Rattus norvegicus Chd1 Chromodomain helicase DNA binding protein 1

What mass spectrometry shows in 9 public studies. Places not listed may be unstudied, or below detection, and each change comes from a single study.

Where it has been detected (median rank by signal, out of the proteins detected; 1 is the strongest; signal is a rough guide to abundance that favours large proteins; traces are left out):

* heart primordium | no. 1100 of 7200 (1 study)
* NR8383 cells | no. 1400 of 6000 (1 study)
* primitive heart tube | no. 1900 of 7100 (1 study)
* spermatids | no. 1500 of 4200 (1 study)
* INS-1E cells | no. 4300 of 10000 (1 study)
* INS-1 cells | no. 3000 of 5000 (1 study)
* R28 cells | no. 2800 of 4200 (1 study)
* cultured neuronal cells | no. 3500 of 6300 (1 study)
* neurointermediate lobe of pituitary | no. 4300 of 7000 (1 study)

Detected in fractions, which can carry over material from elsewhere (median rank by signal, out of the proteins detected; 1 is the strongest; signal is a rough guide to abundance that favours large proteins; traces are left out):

* INS-1E cells, nucleus | no. 1100 of 9300 (1 study)

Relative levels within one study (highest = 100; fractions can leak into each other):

* fractions of INS-1E cells: nucleus 100, whole 10, membranes 8, cytoplasm 3

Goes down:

* thapsigargin 200 nM (24 h) vs untreated, in rat INS-1E insulinoma cells: 1.3-fold (n=2)

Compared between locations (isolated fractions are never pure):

* cytoplasm vs total lysate, in Rattus norvegicus INS-1E cells: 4.3-fold lower (n=3)
* nucleus vs total lysate, in Rattus norvegicus INS-1E cells: 9.5-fold higher (n=3)